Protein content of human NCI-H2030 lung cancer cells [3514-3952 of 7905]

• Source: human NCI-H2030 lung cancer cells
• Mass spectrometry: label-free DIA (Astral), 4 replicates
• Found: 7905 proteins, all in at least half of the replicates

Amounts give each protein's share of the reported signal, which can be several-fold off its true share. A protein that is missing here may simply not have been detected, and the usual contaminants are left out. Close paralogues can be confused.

rank	gene	protein	share (ppm)	found_in
3514	SPECC1	Cytospin-B	25	4/4
3515	DOCK5	Dedicator of cytokinesis protein 5	25	4/4
3516	DENND10/DENND10P1	DENN domain-containing protein 10	25	4/4
3517	RGS10	Regulator of G-protein signaling 10	25	4/4
3518	KNOP1	Lysine-rich nucleolar protein 1	25	4/4
3519	DOLPP1	Dolichyldiphosphatase 1	25	4/4
3520	KNTC1	Kinetochore-associated protein 1	25	4/4
3521	SREK1	Splicing regulatory glutamine/lysine-rich protein 1	25	4/4
3522	SMIM13	Small integral membrane protein 13	25	4/4
3523	ITGA5	Integrin alpha-5	25	4/4
3524	SMAD4	Mothers against decapentaplegic homolog 4	25	4/4
3525	MAPK9	Mitogen-activated protein kinase 9	25	4/4
3526	PRKCD	Protein kinase C delta type	25	4/4
3527	INCENP	Inner centromere protein	25	4/4
3528	ATM	Serine-protein kinase ATM	25	4/4
3529	REEP6	Receptor expression-enhancing protein 6	25	4/4
3530	MFN1	Mitofusin-1	25	4/4
3531	SRGN	Serglycin	25	4/4
3532	ZNF787	Zinc finger protein 787	25	4/4
3533	TFAP2C	Transcription factor AP-2 gamma	25	4/4
3534	EXOC6	Exocyst complex component 6	25	4/4
3535	NSMCE2	E3 SUMO-protein ligase NSE2	25	4/4
3536	TPD52L1	Tumor protein D53	24	4/4
3537	GPX4	Phospholipid hydroperoxide glutathione peroxidase GPX4	24	4/4
3538	SH2D4A	SH2 domain-containing protein 4A	24	4/4
3539	HOMER3	Homer protein homolog 3	24	4/4
3540	OBSCN	Obscurin	24	3/4
3541	NAA35	N-alpha-acetyltransferase 35, NatC auxiliary subunit	24	4/4
3542	RAB31	Ras-related protein Rab-31	24	4/4
3543	NUB1	NEDD8 ultimate buster 1	24	4/4
3544	AHCTF1	Protein ELYS	24	4/4
3545	CDC16	Cell division cycle protein 16 homolog	24	4/4
3546	MIPEP	Mitochondrial intermediate peptidase	24	4/4
3547	RPUSD2	Pseudouridylate synthase RPUSD2	24	4/4
3548	ATG9A	Autophagy-related protein 9A	24	4/4
3549	CYBC1	Cytochrome b-245 chaperone 1	24	4/4
3550	ORC5	Origin recognition complex subunit 5	24	4/4
3551	STX16	Syntaxin-16	24	4/4
3552	PKN2	Serine/threonine-protein kinase N2	24	4/4
3553	CTNNB1	Catenin beta-1	24	4/4
3554	MED1	Mediator of RNA polymerase II transcription subunit 1	24	4/4
3555	KIDINS220	Kinase D-interacting substrate of 220 kDa	24	4/4
3556	USP36	Ubiquitin carboxyl-terminal hydrolase 36	24	4/4
3557	LEMD3	Inner nuclear membrane protein Man1	24	4/4
3558	HGH1	Protein HGH1 homolog	24	4/4
3559	NFYB	Nuclear transcription factor Y subunit beta	24	4/4
3560	DIAPH3	Protein diaphanous homolog 3	24	4/4
3561	CDK11B	Cyclin-dependent kinase 11B	24	4/4
3562	POLR3C	DNA-directed RNA polymerase III subunit RPC3	24	4/4
3563	SHCBP1	SHC SH2 domain-binding protein 1	24	4/4
3564	NT5C3A	Cytosolic 5'-nucleotidase 3A	24	4/4
3565	BAZ1A	Bromodomain adjacent to zinc finger domain protein 1A	24	4/4
3566	NME7	Nucleoside diphosphate kinase homolog 7	24	4/4
3567	WBP2	WW domain-binding protein 2	24	4/4
3568	H2BC26/H2BC20P/H2BC19P	Histone H2B type 3-B	24	4/4
3569	ARFGEF1	Brefeldin A-inhibited guanine nucleotide-exchange protein 1	24	4/4
3570	SEC24A	Protein transport protein Sec24A	24	4/4
3571	PHYH	Phytanoyl-CoA dioxygenase, peroxisomal	24	4/4
3572	TXNL4A	Thioredoxin-like protein 4A	24	4/4
3573	AGGF1	Angiogenic factor with G patch and FHA domains 1	24	4/4
3574	PPP4R2	Serine/threonine-protein phosphatase 4 regulatory subunit 2	24	4/4
3575	OGFRL1	Opioid growth factor receptor-like protein 1	24	4/4
3576	PUM2	Pumilio homolog 2	24	4/4
3577	RAB39A	Ras-related protein Rab-39A	24	4/4
3578	JUNB	Transcription factor JunB	24	4/4
3579	MPDZ	Multiple PDZ domain protein	24	4/4
3580	UPF2	Regulator of nonsense transcripts 2	24	4/4
3581	DPM3	Dolichol-phosphate mannosyltransferase subunit 3	24	4/4
3582	PPP6R1	Serine/threonine-protein phosphatase 6 regulatory subunit 1	24	4/4
3583	ABR	Active breakpoint cluster region-related protein	24	4/4
3584	ADO	2-aminoethanethiol dioxygenase	24	4/4
3585	AGO2	Protein argonaute-2	24	4/4
3586	C1orf174	UPF0688 protein C1orf174	24	4/4
3587	CCDC18	Coiled-coil domain-containing protein 18	24	4/4
3588	ZC3HC1	Zinc finger C3HC-type protein 1	24	4/4
3589	PBXIP1	Pre-B-cell leukemia transcription factor-interacting protein 1	24	4/4
3590	MBD2	Methyl-CpG-binding domain protein 2	24	4/4
3591	GSK3B	Glycogen synthase kinase-3 beta	24	4/4
3592	MT-ND5	NADH-ubiquinone oxidoreductase chain 5	24	4/4
3593	RHOT2	Mitochondrial Rho GTPase 2	24	4/4
3594	CKAP2	Cytoskeleton-associated protein 2	24	4/4
3595	UBE3C	Ubiquitin-protein ligase E3C	24	4/4
3596	VAMP2	Vesicle-associated membrane protein 2	23	4/4
3597	FNTA	Protein farnesyltransferase/geranylgeranyltransferase type-1 subunit alpha	23	4/4
3598	SLC1A4	Neutral amino acid transporter A	23	4/4
3599	TRAFD1	TRAF-type zinc finger domain-containing protein 1	23	4/4
3600	SLC30A7	Zinc transporter 7	23	4/4
3601	CFAP45	Cilia- and flagella-associated protein 45	23	3/4
3602	TRNT1	CCA tRNA nucleotidyltransferase 1, mitochondrial	23	4/4
3603	HRAS	GTPase HRas	23	4/4
3604	GIPC2	PDZ domain-containing protein GIPC2	23	3/4
3605	RRAGC/RRAGD	Ras-related GTP-binding protein C	23	4/4
3606	GMNN	Geminin	23	4/4
3607	PUM1	Pumilio homolog 1	23	4/4
3608	PPP6R3	Serine/threonine-protein phosphatase 6 regulatory subunit 3	23	4/4
3609	KIFC3	Kinesin-like protein KIFC3	23	4/4
3610	ATP2B4	Plasma membrane calcium-transporting ATPase 4	23	4/4
3611	DNAAF10	Dynein axonemal assembly factor 10	23	4/4
3612	SCFD2	Sec1 family domain-containing protein 2	23	4/4
3613	SPECC1L	Cytospin-A	23	4/4
3614	GTF2B	Transcription initiation factor IIB	23	4/4
3615	APP	Amyloid-beta precursor protein	23	4/4
3616	STAT2	Signal transducer and activator of transcription 2	23	4/4
3617	RABEP2	Rab GTPase-binding effector protein 2	23	4/4
3618	CCS	Copper chaperone for superoxide dismutase	23	4/4
3619	FRYL	Protein furry homolog-like	23	4/4
3620	NUP98	Nuclear pore complex protein Nup98-Nup96	23	4/4
3621	RPTOR	Regulatory-associated protein of mTOR	23	4/4
3622	YJU2	Splicing factor YJU2	23	4/4
3623	EHBP1L1	EH domain-binding protein 1-like protein 1	23	4/4
3624	COMMD3	COMM domain-containing protein 3	23	4/4
3625	ANKRD17	Ankyrin repeat domain-containing protein 17	23	4/4
3626	ZRSR2	U2 small nuclear ribonucleoprotein auxiliary factor 35 kDa subunit-related protein 2	23	2/4
3627	PCGF2	Polycomb group RING finger protein 2	23	4/4
3628	ORC4	Origin recognition complex subunit 4	23	4/4
3629	GNA13	Guanine nucleotide-binding protein subunit alpha-13	23	4/4
3630	RBFOX2	RNA binding protein fox-1 homolog 2	23	4/4
3631	HLTF	Helicase-like transcription factor	23	4/4
3632	FRA10AC1	Protein FRA10AC1	23	4/4
3633	GOLGA4	Golgin subfamily A member 4	23	4/4
3634	ZC3H11A	Zinc finger CCCH domain-containing protein 11A	23	4/4
3635	CCNT1	Cyclin-T1	23	4/4
3636	RFT1	Man(5)GlcNAc(2)-PP-dolichol translocation protein RFT1	23	4/4
3637	GNB4	Guanine nucleotide-binding protein subunit beta-4	23	4/4
3638	PDCD2L	Programmed cell death protein 2-like	23	4/4
3639	GRAMD1B	Protein Aster-B	23	4/4
3640	PHKG2	Phosphorylase b kinase gamma catalytic chain, liver/testis isoform	23	4/4
3641	RNF2	E3 ubiquitin-protein ligase RING2	23	4/4
3642	PICALM	Phosphatidylinositol-binding clathrin assembly protein	23	4/4
3643	GATAD2A	Transcriptional repressor p66-alpha	23	4/4
3644	USE1	Vesicle transport protein USE1	23	4/4
3645	CLASP2	CLIP-associating protein 2	23	4/4
3646	GOLGB1	Golgin subfamily B member 1	23	4/4
3647	KNSTRN	Small kinetochore-associated protein	23	4/4
3648	GTPBP10	GTP-binding protein 10	23	4/4
3649	FBXO30	F-box only protein 30	23	4/4
3650	CACNA2D1	Voltage-dependent calcium channel subunit alpha-2/delta-1	23	4/4
3651	NAXD	ATP-dependent (S)-NAD(P)H-hydrate dehydratase	23	4/4
3652	USP47	Ubiquitin carboxyl-terminal hydrolase 47	23	4/4
3653	TIMM17B	Mitochondrial import inner membrane translocase subunit Tim17-B	23	4/4
3654	SEC24B	Protein transport protein Sec24B	23	4/4
3655	FMR1	Fragile X messenger ribonucleoprotein 1	23	4/4
3656	CANT1	Soluble calcium-activated nucleotidase 1	23	4/4
3657	IQGAP2	Ras GTPase-activating-like protein IQGAP2	23	4/4
3658	NFIC	Nuclear factor 1 C-type	23	4/4
3659	ZCCHC8	Zinc finger CCHC domain-containing protein 8	23	4/4
3660	TRIM56	E3 ubiquitin-protein ligase TRIM56	23	4/4
3661	CC2D1B	Coiled-coil and C2 domain-containing protein 1B	23	4/4
3662	ZNF512B	Zinc finger protein 512B	23	4/4
3663	SNX8	Sorting nexin-8	23	4/4
3664	HACL1	2-hydroxyacyl-CoA lyase 1	23	4/4
3665	STX8	Syntaxin-8	23	4/4
3666	RNASEH2B	Ribonuclease H2 subunit B	23	4/4
3667	AKAP9	A-kinase anchor protein 9	23	4/4
3668	PEX5	Peroxisomal targeting signal 1 receptor	23	4/4
3669	POLA2	DNA polymerase alpha subunit B	23	4/4
3670	NIPBL	Nipped-B-like protein	23	4/4
3671	UTP25	U3 small nucleolar RNA-associated protein 25 homolog	22	4/4
3672	ARK2N	Protein ARK2N	22	4/4
3673	CLU	Clusterin	22	4/4
3674	PPFIBP1	Liprin-beta-1	22	4/4
3675	CRYL1	Lambda-crystallin homolog	22	4/4
3676	MAPKAPK3	MAP kinase-activated protein kinase 3	22	4/4
3677	CCN2	CCN family member 2	22	4/4
3678	CHD1	Chromodomain-helicase-DNA-binding protein 1	22	4/4
3679	ANKHD1	Ankyrin repeat and KH domain-containing protein 1	22	4/4
3680	NIPSNAP3A	Protein NipSnap homolog 3A	22	4/4
3681	METTL26	Methyltransferase-like 26	22	4/4
3682	RPP25L	Ribonuclease P protein subunit p25-like protein	22	4/4
3683	PTK7	Inactive tyrosine-protein kinase 7	22	4/4
3684	LACTB	Serine beta-lactamase-like protein LACTB, mitochondrial	22	4/4
3685	DCTD	Deoxycytidylate deaminase	22	4/4
3686	FRG1	Protein FRG1	22	4/4
3687	HSF1	Heat shock factor protein 1	22	4/4
3688	RALGAPB	Ral GTPase-activating protein subunit beta	22	4/4
3689	GNE	Bifunctional UDP-N-acetylglucosamine 2-epimerase/N-acetylmannosamine kinase	22	4/4
3690	DDX49	Probable ATP-dependent RNA helicase DDX49	22	4/4
3691	SCYL1	N-terminal kinase-like protein	22	4/4
3692	KTI12	Protein KTI12 homolog	22	4/4
3693	NOP9	Nucleolar protein 9	22	4/4
3694	PPP1R2/PPP1R2B	Protein phosphatase inhibitor 2	22	4/4
3695	KEAP1	Kelch-like ECH-associated protein 1	22	4/4
3696	VIRMA	Protein virilizer homolog	22	4/4
3697	VARS2	Valine--tRNA ligase, mitochondrial	22	4/4
3698	ABRAXAS2	BRISC complex subunit Abraxas 2	22	4/4
3699	FBXO6	F-box only protein 6	22	4/4
3700	RABAC1	Prenylated Rab acceptor protein 1	22	4/4
3701	OSBPL8	Oxysterol-binding protein-related protein 8	22	4/4
3702	PPFIA1	Liprin-alpha-1	22	4/4
3703	RABEPK	Rab9 effector protein with kelch motifs	22	4/4
3704	BAD	Bcl2-associated agonist of cell death	22	4/4
3705	AAMDC	Mth938 domain-containing protein	22	4/4
3706	TONSL	Tonsoku-like protein	22	4/4
3707	AMFR	E3 ubiquitin-protein ligase AMFR	22	4/4
3708	TTK	Dual specificity protein kinase TTK	22	4/4
3709	DYNC2H1	Cytoplasmic dynein 2 heavy chain 1	22	4/4
3710	SMARCA1	SWI/SNF-related matrix-associated actin-dependent regulator of chromatin subfamily A member 1	22	4/4
3711	XRN1	5'-3' exoribonuclease 1	22	4/4
3712	CC2D1A	Coiled-coil and C2 domain-containing protein 1A	22	4/4
3713	TRAPPC1	Trafficking protein particle complex subunit 1	22	4/4
3714	DIABLO	Diablo IAP-binding mitochondrial protein	22	4/4
3715	TUBGCP3	Gamma-tubulin complex component 3	22	4/4
3716	MACO1	Macoilin	22	4/4
3717	TEX264	Testis-expressed protein 264	22	4/4
3718	ZNRD2	Protein ZNRD2	22	4/4
3719	TOM1L2	TOM1-like protein 2	22	3/4
3720	PKP2	Plakophilin-2	22	4/4
3721	MT-CYB	Cytochrome b	22	4/4
3722	CBX8	Chromobox protein homolog 8	22	4/4
3723	RCC1L	RCC1-like G exchanging factor-like protein	22	4/4
3724	SFT2D2	Vesicle transport protein SFT2B	22	4/4
3725	FAM91A1	Protein FAM91A1	22	4/4
3726	DPCD	Protein DPCD	22	4/4
3727	STAT6	Signal transducer and activator of transcription 6	22	4/4
3728	ACADSB	Short/branched chain specific acyl-CoA dehydrogenase, mitochondrial	22	4/4
3729	TSG101	Tumor susceptibility gene 101 protein	22	4/4
3730	PREPL	Prolyl endopeptidase-like	22	4/4
3731	MRPL32	Large ribosomal subunit protein bL32m	22	4/4
3732	SCAF1	Splicing factor, arginine/serine-rich 19	22	4/4
3733	XPNPEP3	Xaa-Pro aminopeptidase 3	22	4/4
3734	ZFAND6	AN1-type zinc finger protein 6	22	4/4
3735	POLE	DNA polymerase epsilon catalytic subunit A	22	4/4
3736	MIS18A	Protein Mis18-alpha	22	4/4
3737	YRDC	Threonylcarbamoyl-AMP synthase	22	4/4
3738	PCDHA10	Protocadherin alpha-10	22	4/4
3739	LAMB2	Laminin subunit beta-2	22	4/4
3740	POLB	DNA polymerase beta	22	4/4
3741	EEFSEC	Selenocysteine-specific elongation factor	22	4/4
3742	UBE2B	Ubiquitin-conjugating enzyme E2 B	22	4/4
3743	CYTH1	Cytohesin-1	22	4/4
3744	TFIP11	Tuftelin-interacting protein 11	22	4/4
3745	ARRB2	Beta-arrestin-2	22	4/4
3746	CAMK1	Calcium/calmodulin-dependent protein kinase type 1	22	4/4
3747	ERC1	ELKS/Rab6-interacting/CAST family member 1	22	4/4
3748	SCML2	Sex comb on midleg-like protein 2	22	4/4
3749	KCTD9	BTB/POZ domain-containing protein KCTD9	22	4/4
3750	PTPRF	Receptor-type tyrosine-protein phosphatase F	22	4/4
3751	NGLY1	Peptide-N(4)-(N-acetyl-beta-glucosaminyl)asparagine amidase	22	4/4
3752	TENT4B	Terminal nucleotidyltransferase 4B	22	4/4
3753	BET1L	BET1-like protein	22	4/4
3754	APC	Adenomatous polyposis coli protein	22	4/4
3755	URB2	Unhealthy ribosome biogenesis protein 2 homolog	22	4/4
3756	RBM19	Probable RNA-binding protein 19	22	4/4
3757	LZTFL1	Leucine zipper transcription factor-like protein 1	22	4/4
3758	CREG1	Protein CREG1	22	4/4
3759	SPATA20	Spermatogenesis-associated protein 20	22	4/4
3760	ERCC2	General transcription and DNA repair factor IIH helicase subunit XPD	22	4/4
3761	TRAPPC5	Trafficking protein particle complex subunit 5	22	4/4
3762	ALCAM	CD166 antigen	22	4/4
3763	CEP170B	Centrosomal protein of 170 kDa protein B	22	4/4
3764	TRAF2	TNF receptor-associated factor 2	22	4/4
3765	AFG2B	ATPase family gene 2 protein homolog B	21	4/4
3766	PAXX	Protein PAXX	21	4/4
3767	AURKB	Aurora kinase B	21	4/4
3768	GPALPP1	GPALPP motifs-containing protein 1	21	4/4
3769	EPN2	Epsin-2	21	4/4
3770	SRSF11	Serine/arginine-rich splicing factor 11	21	4/4
3771	GINS3	DNA replication complex GINS protein PSF3	21	4/4
3772	ISCU	Iron-sulfur cluster assembly enzyme ISCU	21	4/4
3773	ARHGEF40	Rho guanine nucleotide exchange factor 40	21	4/4
3774	SLC25A32	Solute carrier family 25 member 32	21	4/4
3775	COG8	Conserved oligomeric Golgi complex subunit 8	21	4/4
3776	DMAP1	DNA methyltransferase 1-associated protein 1	21	4/4
3777	PLEKHF2	Pleckstrin homology domain-containing family F member 2	21	4/4
3778	MCU	Calcium uniporter protein, mitochondrial	21	4/4
3779	APOOL	MICOS complex subunit MIC27	21	4/4
3780	MYPN	Myopalladin	21	4/4
3781	RAB11FIP5	Rab11 family-interacting protein 5	21	4/4
3782	QPCTL	Glutaminyl-peptide cyclotransferase-like protein	21	4/4
3783	AFF4	AF4/FMR2 family member 4	21	4/4
3784	RBM45	RNA-binding protein 45	21	4/4
3785	BIN3	Bridging integrator 3	21	4/4
3786	BICC1	Protein bicaudal C homolog 1	21	4/4
3787	STX3	Syntaxin-3	21	4/4
3788	STXBP1	Syntaxin-binding protein 1	21	4/4
3789	SDR39U1	Epimerase family protein SDR39U1	21	4/4
3790	SLC25A4	ADP/ATP translocase 1	21	4/4
3791	DMTN	Dematin	21	4/4
3792	MRPL34	Large ribosomal subunit protein bL34m	21	4/4
3793	GALM	Galactose mutarotase	21	4/4
3794	VPS51	Vacuolar protein sorting-associated protein 51 homolog	21	4/4
3795	SPIN1	Spindlin-1	21	4/4
3796	GINS1	DNA replication complex GINS protein PSF1	21	4/4
3797	FAHD2A/FAHD2B	Oxaloacetate tautomerase FAHD2A, mitochondrial	21	4/4
3798	ERAL1	GTPase Era, mitochondrial	21	4/4
3799	RMND5A	E3 ubiquitin-protein transferase RMND5A	21	4/4
3800	UBAP2	Ubiquitin-associated protein 2	21	4/4
3801	TRIM21	E3 ubiquitin-protein ligase TRIM21	21	4/4
3802	PRNP	Major prion protein	21	4/4
3803	CDK12	Cyclin-dependent kinase 12	21	4/4
3804	PPP2R5A	Serine/threonine-protein phosphatase 2A 56 kDa regulatory subunit alpha isoform	21	4/4
3805	SRFBP1	Serum response factor-binding protein 1	21	4/4
3806	YY1	Transcriptional repressor protein YY1	21	4/4
3807	TTC33	Tetratricopeptide repeat protein 33	21	4/4
3808	ABT1	Activator of basal transcription 1	21	4/4
3809	B4GAT1	Beta-1,4-glucuronyltransferase 1	21	4/4
3810	RRP36	Ribosomal RNA processing protein 36 homolog	21	4/4
3811	PLEKHA5	Pleckstrin homology domain-containing family A member 5	21	4/4
3812	CDCA5	Sororin	21	4/4
3813	ATXN7L3B	Ataxin-7-like protein 3B	21	4/4
3814	CTPS2	CTP synthase 2	21	4/4
3815	ACAP2	Arf-GAP with coiled-coil, ANK repeat and PH domain-containing protein 2	21	4/4
3816	TAB1	TGF-beta-activated kinase 1 and MAP3K7-binding protein 1	21	4/4
3817	MRPS25	Small ribosomal subunit protein mS25	21	4/4
3818	AGPAT1	1-acyl-sn-glycerol-3-phosphate acyltransferase alpha	21	4/4
3819	GALK2	N-acetylgalactosamine kinase	21	3/4
3820	VPS33A	Vacuolar protein sorting-associated protein 33A	21	4/4
3821	ETNK1	Ethanolamine kinase 1	21	4/4
3822	CHURC1	Protein Churchill	21	4/4
3823	TMEM161A	Transmembrane protein 161A	21	4/4
3824	ELMO2	Engulfment and cell motility protein 2	21	4/4
3825	GCC2	GRIP and coiled-coil domain-containing protein 2	21	4/4
3826	CPSF4	Cleavage and polyadenylation specificity factor subunit 4	21	4/4
3827	FBXO27	F-box only protein 27	21	4/4
3828	TOR4A	Torsin-4A	21	4/4
3829	ZFPL1	Zinc finger protein-like 1	21	4/4
3830	USP11	Ubiquitin carboxyl-terminal hydrolase 11	21	4/4
3831	NAAA	N-acylethanolamine-hydrolyzing acid amidase	21	3/4
3832	DPH5	Diphthine methyl ester synthase	21	4/4
3833	ERLEC1	Endoplasmic reticulum lectin 1	21	4/4
3834	IFT25	Intraflagellar transport protein 25 homolog	21	4/4
3835	AARS2	Alanine--tRNA ligase, mitochondrial	21	4/4
3836	TSEN34	tRNA-splicing endonuclease subunit Sen34	21	4/4
3837	DOHH	Deoxyhypusine hydroxylase	21	4/4
3838	ABI2	Abl interactor 2	21	4/4
3839	MLLT1	Protein ENL	21	4/4
3840	NAT14	Probable N-acetyltransferase 14	21	4/4
3841	RHOF	Rho-related GTP-binding protein RhoF	21	4/4
3842	SUGP1	SURP and G-patch domain-containing protein 1	20	4/4
3843	GATB	Glutamyl-tRNA(Gln) amidotransferase subunit B, mitochondrial	20	4/4
3844	CDC42EP1	Cdc42 effector protein 1	20	4/4
3845	ARHGAP5	Rho GTPase-activating protein 5	20	4/4
3846	TMEM126A	Transmembrane protein 126A	20	4/4
3847	EGLN1	Egl nine homolog 1	20	4/4
3848	INTS11	Integrator complex subunit 11	20	4/4
3849	LRRK1	Leucine-rich repeat serine/threonine-protein kinase 1	20	3/4
3850	MRPL35	Large ribosomal subunit protein bL35m	20	4/4
3851	UBIAD1	UbiA prenyltransferase domain-containing protein 1	20	4/4
3852	RBM38/RBM24	RNA-binding protein 38	20	4/4
3853	TMTC3	Protein O-mannosyl-transferase TMTC3	20	4/4
3854	SNX17	Sorting nexin-17	20	4/4
3855	PPP1R21	Protein phosphatase 1 regulatory subunit 21	20	4/4
3856	FSD1	Fibronectin type III and SPRY domain-containing protein 1	20	4/4
3857	ATG12	Ubiquitin-like protein ATG12	20	4/4
3858	PKP3	Plakophilin-3	20	4/4
3859	KDM2A	Lysine-specific demethylase 2A	20	4/4
3860	MALT1	Mucosa-associated lymphoid tissue lymphoma translocation protein 1	20	4/4
3861	LAMTOR3	Ragulator complex protein LAMTOR3	20	4/4
3862	RFK	Riboflavin kinase	20	4/4
3863	ARHGAP29	Rho GTPase-activating protein 29	20	4/4
3864	NSMAF	Protein FAN	20	4/4
3865	KHK	Ketohexokinase	20	4/4
3866	LTV1	Protein LTV1 homolog	20	4/4
3867	PIK3R4	Phosphoinositide 3-kinase regulatory subunit 4	20	4/4
3868	VPS35L	VPS35 endosomal protein-sorting factor-like	20	4/4
3869	NECTIN2	Nectin-2	20	4/4
3870	CDK2AP1/CDK2AP2	Cyclin-dependent kinase 2-associated protein 1	20	4/4
3871	ABCC1	Multidrug resistance-associated protein 1	20	4/4
3872	NSMCE3	Non-structural maintenance of chromosomes element 3 homolog	20	4/4
3873	GCC1	GRIP and coiled-coil domain-containing protein 1	20	4/4
3874	RABL6	Rab-like protein 6	20	4/4
3875	FGF2	Fibroblast growth factor 2	20	4/4
3876	PET100	Protein PET100 homolog, mitochondrial	20	3/4
3877	ARL6IP4	ADP-ribosylation factor-like protein 6-interacting protein 4	20	4/4
3878	PAXBP1	PAX3- and PAX7-binding protein 1	20	4/4
3879	RNASEH2A	Ribonuclease H2 subunit A	20	4/4
3880	PHACTR4	Phosphatase and actin regulator 4	20	4/4
3881	WDR81	WD repeat-containing protein 81	20	4/4
3882	URB1	Nucleolar pre-ribosomal-associated protein 1	20	4/4
3883	ZFYVE19	Abscission/NoCut checkpoint regulator	20	4/4
3884	KLF16	Krueppel-like factor 16	20	4/4
3885	POLE4	DNA polymerase epsilon subunit 4	20	4/4
3886	HTT	Huntingtin	20	4/4
3887	CETN3	Centrin-3	20	4/4
3888	KDSR	3-ketodihydrosphingosine reductase	20	4/4
3889	PDLIM2	PDZ and LIM domain protein 2	20	4/4
3890	LAMTOR5	Ragulator complex protein LAMTOR5	20	4/4
3891	STX5	Syntaxin-5	20	4/4
3892	ENO2	Gamma-enolase	20	4/4
3893	TAF5	Transcription initiation factor TFIID subunit 5	20	4/4
3894	BACC1	BPTF-associated chromatin complex component 1	20	4/4
3895	TARBP2	RISC-loading complex subunit TARBP2	20	4/4
3896	RPAP1	RNA polymerase II-associated protein 1	20	4/4
3897	FNTB	Protein farnesyltransferase subunit beta	20	4/4
3898	NRF1	Nuclear respiratory factor 1	20	4/4
3899	RND3	Rho-related GTP-binding protein RhoE	20	4/4
3900	CCNY	Cyclin-Y	20	4/4
3901	GPR107	Protein GPR107	20	4/4
3902	ASAH1	Acid ceramidase	20	4/4
3903	C5orf22	UPF0489 protein C5orf22	20	4/4
3904	SCAMP4	Secretory carrier-associated membrane protein 4	20	4/4
3905	AKT2	RAC-beta serine/threonine-protein kinase	20	4/4
3906	DOCK7	Dedicator of cytokinesis protein 7	20	4/4
3907	NCK1	SH2/SH3 adapter protein NCK1	20	4/4
3908	ISG20L2	Interferon-stimulated 20 kDa exonuclease-like 2	20	4/4
3909	OSTM1	Osteopetrosis-associated transmembrane protein 1	20	4/4
3910	BMP8B/BMP8A	Bone morphogenetic protein 8B	20	3/4
3911	COQ6	Ubiquinone biosynthesis monooxygenase COQ6, mitochondrial	20	4/4
3912	CDCA2	Cell division cycle-associated protein 2	19	4/4
3913	EBAG9	Receptor-binding cancer antigen expressed on SiSo cells	19	4/4
3914	MTFP1	Mitochondrial fission process protein 1	19	4/4
3915	SLC16A7	Monocarboxylate transporter 2	19	4/4
3916	KIAA2013	Uncharacterized protein KIAA2013	19	4/4
3917	SGF29	SAGA-associated factor 29	19	4/4
3918	ANKRD28	Serine/threonine-protein phosphatase 6 regulatory ankyrin repeat subunit A	19	4/4
3919	NOL12	Nucleolar protein 12	19	4/4
3920	PDCD4	Programmed cell death protein 4	19	4/4
3921	PEX16	Peroxisomal membrane protein PEX16	19	4/4
3922	RRM2B	Ribonucleoside-diphosphate reductase subunit M2 B	19	4/4
3923	PLXNB2	Plexin-B2	19	4/4
3924	TAF7	Transcription initiation factor TFIID subunit 7	19	4/4
3925	MGAT1	Alpha-1,3-mannosyl-glycoprotein 2-beta-N-acetylglucosaminyltransferase	19	4/4
3926	ZBTB11	Zinc finger and BTB domain-containing protein 11	19	4/4
3927	CPD	Carboxypeptidase D	19	4/4
3928	AJUBA	LIM domain-containing protein ajuba	19	4/4
3929	THAP12	52 kDa repressor of the inhibitor of the protein kinase	19	4/4
3930	CENPF	Centromere protein F	19	4/4
3931	HPF1	Histone PARylation factor 1	19	4/4
3932	CD55	Complement decay-accelerating factor	19	4/4
3933	RNF25	E3 ubiquitin-protein ligase RNF25	19	4/4
3934	ATG16L1	Autophagy-related protein 16-1	19	4/4
3935	ZNF428	Zinc finger protein 428	19	4/4
3936	C2orf69	Mitochondrial protein C2orf69	19	4/4
3937	SRGAP1	SLIT-ROBO Rho GTPase-activating protein 1	19	4/4
3938	TARS2	Threonine--tRNA ligase, mitochondrial	19	4/4
3939	TTC28	Tetratricopeptide repeat protein 28	19	4/4
3940	PHKB	Phosphorylase b kinase regulatory subunit beta	19	4/4
3941	MYO18A	Unconventional myosin-XVIIIa	19	4/4
3942	WDR62	WD repeat-containing protein 62	19	4/4
3943	P3H4	Endoplasmic reticulum protein SC65	19	4/4
3944	ASCC2	Activating signal cointegrator 1 complex subunit 2	19	4/4
3945	TRMT2A	tRNA (uracil-5-)-methyltransferase homolog A	19	4/4
3946	GUK1	Guanylate kinase	19	4/4
3947	PRMT7	Protein arginine N-methyltransferase 7	19	4/4
3948	ARMC1	Armadillo repeat-containing protein 1	19	4/4
3949	C1orf122	Uncharacterized protein C1orf122	19	4/4
3950	POLA1	DNA polymerase alpha catalytic subunit	19	4/4
3951	MTRR	Methionine synthase reductase	19	4/4
3952	CHD2	Chromodomain-helicase-DNA-binding protein 2	19	4/4